Homo sapiens A8K2U2 (cDNA FLJ75392, highly similar to Homo sapiens hexokinase II (HKII) mRNA)

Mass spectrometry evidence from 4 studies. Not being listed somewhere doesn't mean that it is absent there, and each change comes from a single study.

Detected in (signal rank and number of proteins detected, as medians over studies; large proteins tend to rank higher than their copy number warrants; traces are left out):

T2 cells  no. 810 of 4700 (1 study)
coronary artery smooth muscle cells  no. 1800 of 3600 (2 studies, 1500 to 2100)

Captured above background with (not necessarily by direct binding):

anti-FLAG (FLAG-TCF7L1) pull-down vs IgG control, in chromatin immunoprecipitates from doxycycline-induced human H9-TCF7L1 embryonic stem cells: 6.3-fold (n=3)